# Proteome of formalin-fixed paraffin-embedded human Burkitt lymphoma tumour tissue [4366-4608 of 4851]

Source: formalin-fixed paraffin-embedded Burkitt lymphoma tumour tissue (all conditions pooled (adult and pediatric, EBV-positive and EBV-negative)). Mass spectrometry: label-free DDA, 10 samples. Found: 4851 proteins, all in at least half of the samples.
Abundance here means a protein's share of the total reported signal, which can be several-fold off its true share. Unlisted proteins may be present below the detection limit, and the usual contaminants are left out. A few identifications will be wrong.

ALG10 (Dol-P-Glc:Glc(2)Man(9)GlcNAc(2)-PP-Dol alpha-1,2-glucosyltransferase): 4.3 ppm; MX2 (Interferon-induced GTP-binding protein Mx2): 4.3 ppm, found in 9 of 10; HSDL1 (Inactive hydroxysteroid dehydrogenase-like protein 1): 4.3 ppm; TEP1 (Telomerase protein component 1): 4.3 ppm; TSEN54 (tRNA-splicing endonuclease subunit Sen54): 4.3 ppm; FECH (Ferrochelatase, mitochondrial): 4.2 ppm; SKAP2 (Src kinase-associated phosphoprotein 2): 4.2 ppm; PI4KB (Phosphatidylinositol 4-kinase beta): 4.2 ppm; SMYD3 (Histone-lysine N-methyltransferase SMYD3): 4.2 ppm; CDC45 (Cell division control protein 45 homolog): 4.2 ppm, found in 9 of 10; CNNM3 (Metal transporter CNNM3): 4.2 ppm; THY1 (Thy-1 membrane glycoprotein): 4.2 ppm; CCDC168 (Leucine-rich repeat transmembrane protein CCDC168): 4.2 ppm; DCTD (Deoxycytidylate deaminase): 4.2 ppm.
SMG8 (Nonsense-mediated mRNA decay factor SMG8): 4.1 ppm; BCKDK (Branched-chain alpha-ketoacid dehydrogenase kinase): 4.1 ppm; RBFOX2 (RNA binding protein fox-1 homolog 2): 4.1 ppm, found in 9 of 10; HTRA1 (Serine protease HTRA1): 4.1 ppm; CDK12 (Cyclin-dependent kinase 12): 4.1 ppm, found in 9 of 10; SELENOM (Selenoprotein M): 4.1 ppm; UBR1 (E3 ubiquitin-protein ligase UBR1): 4.1 ppm; KDM5C (Lysine-specific demethylase 5C): 4.1 ppm; CARMIL1 (F-actin-uncapping protein LRRC16A): 4.1 ppm; SSBP2 (Single-stranded DNA-binding protein 2): 4 ppm, found in 9 of 10; PLCB2 (1-phosphatidylinositol 4,5-bisphosphate phosphodiesterase beta-2): 4 ppm; TMUB1 (Transmembrane and ubiquitin-like domain-containing protein 1): 4 ppm, found in 9 of 10; ACAD8 (Isobutyryl-CoA dehydrogenase, mitochondrial): 4 ppm; ZMYM4 (Zinc finger MYM-type protein 4): 4 ppm.
DMTN (Dematin): 4 ppm, found in 9 of 10; CAPN7 (Calpain-7): 4 ppm; SNTB1 (Beta-1-syntrophin): 4 ppm; ABHD6 (Monoacylglycerol lipase ABHD6): 4 ppm; NMT1 (Glycylpeptide N-tetradecanoyltransferase 1): 4 ppm, found in 9 of 10; IKBKG (NF-kappa-B essential modulator): 4 ppm; AHCYL2 (Adenosylhomocysteinase 3): 4 ppm; TRIM47 (E3 ubiquitin-protein ligase TRIM47): 4 ppm; POLR2C (DNA-directed RNA polymerase II subunit RPB3): 4 ppm; DCP1A (mRNA-decapping enzyme 1A): 3.9 ppm, found in 9 of 10; REG3A (Regenerating islet-derived protein 3-alpha): 3.9 ppm, found in 7 of 10; PDP1 ([Pyruvate dehydrogenase [acetyl-transferring]]-phosphatase 1, mitochondrial): 3.9 ppm; BCAS1 (Breast carcinoma-amplified sequence 1): 3.9 ppm, found in 9 of 10; RUNX1 (Runt-related transcription factor 1): 3.9 ppm, found in 9 of 10.
RSBN1L (Lysine-specific demethylase RSBN1L): 3.9 ppm; POTEJ (POTE ankyrin domain family member J): 3.9 ppm, found in 8 of 10; TCP11L1 (T-complex protein 11-like protein 1): 3.9 ppm; NHLRC2 (NHL repeat-containing protein 2): 3.9 ppm; MIEN1 (Migration and invasion enhancer 1): 3.9 ppm, found in 5 of 10; FMNL3 (Formin-like protein 3): 3.9 ppm, found in 9 of 10; AMFR (E3 ubiquitin-protein ligase AMFR): 3.9 ppm; ROCK2 (Rho-associated protein kinase 2): 3.9 ppm, found in 9 of 10; MYL6B (Myosin light chain 6B): 3.9 ppm; DHTKD1 (2-oxoadipate dehydrogenase complex component E1): 3.9 ppm, found in 9 of 10; UNC13D (Protein unc-13 homolog D): 3.9 ppm; SOAT1 (Sterol O-acyltransferase 1): 3.9 ppm; TAMM41 (Phosphatidate cytidylyltransferase, mitochondrial): 3.9 ppm; IRAK4 (Interleukin-1 receptor-associated kinase 4): 3.9 ppm.
RAB1A (Ras-related protein Rab-1A): 3.9 ppm; POLR1F (DNA-directed RNA polymerase I subunit RPA43): 3.8 ppm; ECI2 (Enoyl-CoA delta isomerase 2): 3.8 ppm; EPAS1 (Endothelial PAS domain-containing protein 1): 3.8 ppm; BPI (Bactericidal permeability-increasing protein): 3.8 ppm, found in 7 of 10; SENP1 (Sentrin-specific protease 1): 3.8 ppm, found in 9 of 10; SETD3 (Actin-histidine N-methyltransferase): 3.8 ppm, found in 9 of 10; MPRIP (Myosin phosphatase Rho-interacting protein): 3.8 ppm; RING1 (E3 ubiquitin-protein ligase RING1): 3.8 ppm; ACY1 (Aminoacylase-1): 3.8 ppm, found in 9 of 10; ABCB10 (ATP-binding cassette sub-family B member 10, mitochondrial): 3.8 ppm; ATP8A1 (Phospholipid-transporting ATPase IA): 3.8 ppm; PANK4 (4'-phosphopantetheine phosphatase): 3.8 ppm, found in 8 of 10; HLA-H (Putative HLA class I histocompatibility antigen, alpha chain H): 3.7 ppm, found in 9 of 10.
SEC11C (Signal peptidase complex catalytic subunit SEC11C): 3.7 ppm, found in 9 of 10; NCKAP1 (Nck-associated protein 1): 3.7 ppm, found in 9 of 10; ALDH4A1 (Delta-1-pyrroline-5-carboxylate dehydrogenase, mitochondrial): 3.7 ppm; PATL1 (Protein PAT1 homolog 1): 3.7 ppm, found in 8 of 10; NDRG2 (Protein NDRG2): 3.7 ppm; OBI1 (ORC ubiquitin ligase 1): 3.7 ppm; RPS6KA1 (Ribosomal protein S6 kinase alpha-1): 3.7 ppm, found in 8 of 10; HBG2 (Hemoglobin subunit gamma-2): 3.7 ppm, found in 6 of 10; OSBPL11 (Oxysterol-binding protein-related protein 11): 3.7 ppm, found in 9 of 10; SREK1 (Splicing regulatory glutamine/lysine-rich protein 1): 3.7 ppm, found in 8 of 10; SHTN1 (Shootin-1): 3.7 ppm, found in 7 of 10; ZFAND1 (AN1-type zinc finger protein 1): 3.7 ppm; PTPN9 (Tyrosine-protein phosphatase non-receptor type 9): 3.7 ppm; NIPSNAP1 (Protein NipSnap homolog 1): 3.6 ppm.
TGS1 (Trimethylguanosine synthase): 3.6 ppm, found in 9 of 10; TRAF3IP3 (TRAF3-interacting JNK-activating modulator): 3.6 ppm, found in 8 of 10; RFT1 (Man(5)GlcNAc(2)-PP-dolichol translocation protein RFT1): 3.6 ppm; BLM (RecQ-like DNA helicase BLM): 3.6 ppm, found in 8 of 10; CNPY4 (Protein canopy homolog 4): 3.6 ppm; RRAS2 (Ras-related protein R-Ras2): 3.6 ppm; MAIP1 (m-AAA protease-interacting protein 1, mitochondrial): 3.6 ppm; PARG (Poly(ADP-ribose) glycohydrolase): 3.6 ppm; VPS28 (Vacuolar protein sorting-associated protein 28 homolog): 3.6 ppm, found in 5 of 10; AUH (Methylglutaconyl-CoA hydratase, mitochondrial): 3.6 ppm; WNK2 (Serine/threonine-protein kinase WNK2): 3.6 ppm; GCC1 (GRIP and coiled-coil domain-containing protein 1): 3.6 ppm; HSBP1 (Heat shock factor-binding protein 1): 3.6 ppm, found in 8 of 10; EI24 (Etoposide-induced protein 2.4 homolog): 3.6 ppm.
ELL3 (RNA polymerase II elongation factor ELL3): 3.6 ppm; CENPV (Centromere protein V): 3.6 ppm, found in 6 of 10; AKT1 (RAC-alpha serine/threonine-protein kinase): 3.6 ppm; PDGFRB (Platelet-derived growth factor receptor beta): 3.5 ppm; SMAD3 (Mothers against decapentaplegic homolog 3): 3.5 ppm, found in 9 of 10; LONP2 (Lon protease homolog 2, peroxisomal): 3.5 ppm; NPEPL1 (Probable aminopeptidase NPEPL1): 3.5 ppm; AGPAT1 (1-acyl-sn-glycerol-3-phosphate acyltransferase alpha): 3.5 ppm, found in 9 of 10; ISYNA1 (Inositol-3-phosphate synthase 1): 3.5 ppm; NLRX1 (NLR family member X1): 3.5 ppm; STK25 (Serine/threonine-protein kinase 25): 3.5 ppm; CD5L (CD5 antigen-like): 3.5 ppm, found in 9 of 10; AAMP (Angio-associated migratory cell protein): 3.5 ppm, found in 7 of 10; KLC4 (Kinesin light chain 4): 3.5 ppm, found in 9 of 10.
POLR3E (DNA-directed RNA polymerase III subunit RPC5): 3.5 ppm; ANK2 (Ankyrin-2): 3.5 ppm; DMD (Dystrophin): 3.5 ppm, found in 9 of 10; STAMBPL1 (AMSH-like protease): 3.5 ppm; DENND4C (DENN domain-containing protein 4C): 3.4 ppm; TRADD (Tumor necrosis factor receptor type 1-associated DEATH domain protein): 3.4 ppm, found in 7 of 10; NUDT18 (8-oxo-dGDP phosphatase NUDT18): 3.4 ppm; CYP51A1 (Lanosterol 14-alpha demethylase): 3.4 ppm, found in 7 of 10; ACBD5 (Acyl-CoA-binding domain-containing protein 5): 3.4 ppm; RBM15B (Putative RNA-binding protein 15B): 3.4 ppm, found in 8 of 10; PRRC2B (Protein PRRC2B): 3.4 ppm, found in 9 of 10; HBE1 (Hemoglobin subunit epsilon): 3.4 ppm; ADI1 (Acireductone dioxygenase): 3.4 ppm; BRCA1 (Breast cancer type 1 susceptibility protein): 3.4 ppm, found in 9 of 10.
GNPAT (Dihydroxyacetone phosphate acyltransferase): 3.4 ppm, found in 9 of 10; DGKZ (Diacylglycerol kinase zeta): 3.4 ppm; ASL (Argininosuccinate lyase): 3.4 ppm, found in 8 of 10; MSL2 (E3 ubiquitin-protein ligase MSL2): 3.4 ppm; RAD51C (DNA repair protein RAD51 homolog 3): 3.4 ppm; CADM1 (Cell adhesion molecule 1): 3.4 ppm, found in 8 of 10; H1-6 (Histone H1t): 3.4 ppm, found in 5 of 10; TRBC1 (T cell receptor beta constant 1): 3.3 ppm, found in 5 of 10; TNFRSF17 (Tumor necrosis factor receptor superfamily member 17): 3.3 ppm, found in 8 of 10; PRDM15 (PR domain zinc finger protein 15): 3.3 ppm, found in 7 of 10; FILIP1L (Filamin A-interacting protein 1-like): 3.3 ppm, found in 9 of 10; GOSR2 (Golgi SNAP receptor complex member 2): 3.3 ppm; CYP20A1 (Cytochrome P450 20A1): 3.3 ppm; PTK7 (Inactive tyrosine-protein kinase 7): 3.3 ppm, found in 9 of 10.
MORC2 (ATPase MORC2): 3.3 ppm; TASOR (Protein TASOR): 3.3 ppm; COG2 (Conserved oligomeric Golgi complex subunit 2): 3.3 ppm; SLC16A1 (Monocarboxylate transporter 1): 3.3 ppm, found in 9 of 10; CCNA2 (Cyclin-A2): 3.3 ppm, found in 9 of 10; FSAF1 (40S small subunit processome assembly factor 1): 3.3 ppm; ATPAF1 (ATP synthase mitochondrial F1 complex assembly factor 1): 3.2 ppm; L3MBTL2 (Lethal(3)malignant brain tumor-like protein 2): 3.2 ppm, found in 9 of 10; HPS6 (BLOC-2 complex member HPS6): 3.2 ppm; GID8 (Glucose-induced degradation protein 8 homolog): 3.2 ppm; C2 (Complement C2): 3.2 ppm; MAPK12 (Mitogen-activated protein kinase 12): 3.2 ppm; ZBTB7A (Zinc finger and BTB domain-containing protein 7A): 3.2 ppm; CMBL (Carboxymethylenebutenolidase homolog): 3.2 ppm, found in 6 of 10.
GSDME (Gasdermin-E): 3.2 ppm; RAB3D (Ras-related protein Rab-3D): 3.2 ppm; KLHL14 (Kelch-like protein 14): 3.2 ppm, found in 8 of 10; RMC1 (Regulator of MON1-CCZ1 complex): 3.2 ppm; CDK13 (Cyclin-dependent kinase 13): 3.2 ppm; GIPC1 (PDZ domain-containing protein GIPC1): 3.2 ppm; CLSPN (Claspin): 3.2 ppm; INPP4A (Inositol polyphosphate-4-phosphatase type I A): 3.2 ppm; ATP1B1 (Sodium/potassium-transporting ATPase subunit beta-1): 3.2 ppm; GGA3 (ADP-ribosylation factor-binding protein GGA3): 3.2 ppm; CAAP1 (Caspase activity and apoptosis inhibitor 1): 3.2 ppm; GPSM3 (G-protein-signaling modulator 3): 3.1 ppm, found in 5 of 10; CHIT1 (Chitotriosidase-1): 3.1 ppm, found in 8 of 10; SLC2A3 (Solute carrier family 2, facilitated glucose transporter member 3): 3.1 ppm.
PLBD1 (Phospholipase B-like 1): 3.1 ppm; CDC42BPB (Serine/threonine-protein kinase MRCK beta): 3.1 ppm, found in 9 of 10; METTL13 (eEF1A lysine and N-terminal methyltransferase): 3.1 ppm, found in 6 of 10; CSNK1G3 (Casein kinase I isoform gamma-3): 3.1 ppm; ADO (2-aminoethanethiol dioxygenase): 3.1 ppm, found in 9 of 10; TMEM63A (Mechanosensitive cation channel TMEM63A): 3.1 ppm; DGUOK (Deoxyguanosine kinase, mitochondrial): 3.1 ppm; ZNF800 (Zinc finger protein 800): 3.1 ppm; HLA-DOB (HLA class II histocompatibility antigen, DO beta chain): 3.1 ppm, found in 9 of 10; ACOT8 (Acyl-coenzyme A thioesterase 8): 3.1 ppm, found in 8 of 10; HLA-E (HLA class I histocompatibility antigen, alpha chain E): 3.1 ppm, found in 9 of 10; MORF4L2 (Mortality factor 4-like protein 2): 3.1 ppm, found in 9 of 10; SERPINB8 (Serpin B8): 3.1 ppm; PRC1 (Protein regulator of cytokinesis 1): 3 ppm, found in 6 of 10.
YY1AP1 (YY1-associated protein 1): 3 ppm, found in 9 of 10; NT5C3A (Cytosolic 5'-nucleotidase 3A): 3 ppm, found in 8 of 10; DNAAF10 (Dynein axonemal assembly factor 10): 3 ppm, found in 9 of 10; ASF1A (Histone chaperone ASF1A): 3 ppm; SLBP (Histone RNA hairpin-binding protein): 3 ppm, found in 9 of 10; SIGLEC7 (Sialic acid-binding Ig-like lectin 7): 3 ppm; TAF1L (Transcription initiation factor TFIID subunit 1-like): 3 ppm; PIP4P1 (Type 1 phosphatidylinositol 4,5-bisphosphate 4-phosphatase): 3 ppm, found in 9 of 10; VPS39 (Vam6/Vps39-like protein): 3 ppm; MARF1 (Meiosis regulator and mRNA stability factor 1): 3 ppm; DPYS (Dihydropyrimidinase): 3 ppm, found in 8 of 10; FXR2 (RNA-binding protein FXR2): 3 ppm; RAI1 (Retinoic acid-induced protein 1): 3 ppm; PEX5 (Peroxisomal targeting signal 1 receptor): 3 ppm.
CAND2 (Cullin-associated NEDD8-dissociated protein 2): 3 ppm, found in 9 of 10; AAGAB (Alpha- and gamma-adaptin-binding protein p34): 3 ppm, found in 9 of 10; LRRC15 (Leucine-rich repeat-containing protein 15): 3 ppm, found in 9 of 10; P2RY8 (S-geranylgeranyl-glutathione receptor P2RY8): 3 ppm, found in 9 of 10; GKN2 (Gastrokine-2): 3 ppm, found in 7 of 10; CACTIN (Splicing factor Cactin): 2.9 ppm; MMP12 (Macrophage metalloelastase): 2.9 ppm; SETDB1 (Histone-lysine N-methyltransferase SETDB1): 2.9 ppm; CLIC6 (Chloride intracellular channel protein 6): 2.9 ppm, found in 9 of 10; MYO1D (Unconventional myosin-Id): 2.9 ppm, found in 8 of 10; CR1 (Complement receptor type 1): 2.9 ppm; RUFY3 (Protein RUFY3): 2.9 ppm; BNIP2 (BCL2/adenovirus E1B 19 kDa protein-interacting protein 2): 2.9 ppm; ABHD17B (Alpha/beta hydrolase domain-containing protein 17B): 2.9 ppm, found in 9 of 10.
ZNF516 (Zinc finger protein 516): 2.9 ppm; FAM241A (Uncharacterized protein FAM241A): 2.9 ppm; C4BPB (C4b-binding protein beta chain): 2.9 ppm; RPP25 (Ribonuclease P protein subunit p25): 2.9 ppm, found in 9 of 10; DOLPP1 (Dolichyldiphosphatase 1): 2.9 ppm; MTMR1 (Phosphatidylinositol-3-phosphate phosphatase MTMR1): 2.9 ppm; DNA2 (DNA replication ATP-dependent helicase/nuclease DNA2): 2.8 ppm; SERPINA4 (Kallistatin): 2.8 ppm; REG1A (Lithostathine-1-alpha): 2.8 ppm, found in 6 of 10; CLK3 (Dual specificity protein kinase CLK3): 2.8 ppm; UPF3A (Regulator of nonsense transcripts 3A): 2.8 ppm; SCNM1 (Sodium channel modifier 1): 2.8 ppm, found in 7 of 10; IRF2BPL (Probable E3 ubiquitin-protein ligase IRF2BPL): 2.8 ppm; FGD4 (FYVE, RhoGEF and PH domain-containing protein 4): 2.8 ppm, found in 7 of 10.
DNTTIP1 (Deoxynucleotidyltransferase terminal-interacting protein 1): 2.8 ppm; PIGS (GPI-anchor transamidase component PIGS): 2.8 ppm; ADH1C (Alcohol dehydrogenase 1C): 2.8 ppm; POGLUT3 (Protein O-glucosyltransferase 3): 2.8 ppm; CEP44 (Centrosomal protein of 44 kDa): 2.7 ppm, found in 7 of 10; MIS18BP1 (Mis18-binding protein 1): 2.7 ppm, found in 5 of 10; F8A1 (40-kDa huntingtin-associated protein): 2.7 ppm, found in 9 of 10; PPP4R3B (Serine/threonine-protein phosphatase 4 regulatory subunit 3B): 2.7 ppm; SAMSN1 (SAM domain-containing protein SAMSN-1): 2.7 ppm, found in 8 of 10; CD177 (CD177 antigen): 2.7 ppm, found in 7 of 10; ACSL5 (Long-chain-fatty-acid--CoA ligase 5): 2.7 ppm; NUMB (Protein numb homolog): 2.7 ppm, found in 9 of 10; CDK5 (Cyclin-dependent kinase 5): 2.7 ppm; ISLR (Immunoglobulin superfamily containing leucine-rich repeat protein): 2.7 ppm, found in 9 of 10.
DFFB (DNA fragmentation factor subunit beta): 2.7 ppm; KIF3A (Kinesin-like protein KIF3A): 2.7 ppm; PARP9 (Protein mono-ADP-ribosyltransferase PARP9): 2.7 ppm, found in 7 of 10; IMPACT (Protein IMPACT): 2.7 ppm, found in 9 of 10; ME1 (NADP-dependent malic enzyme): 2.7 ppm, found in 8 of 10.